Title: SLTM (SAFB like transcription modulator) in Bos taurus

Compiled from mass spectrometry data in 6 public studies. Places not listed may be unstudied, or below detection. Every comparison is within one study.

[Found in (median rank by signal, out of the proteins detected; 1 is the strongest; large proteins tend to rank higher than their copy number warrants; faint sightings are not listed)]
MDBK cells	rank 640 of 3100 (1 study)
MDBK cells (Bos taurus with Caprine alphaherpesvirus 1)	rank 710 of 3100 (1 study)
myoblasts	rank 1600 of 4800 (1 study)
anterior pituitary	rank 1900 of 3800 (1 study)
testis	rank 2100 of 4400 (1 study)
rumen epithelium	rank 2100 of 3000 (1 study)
arcuate nucleus	rank 2500 of 4300 (1 study)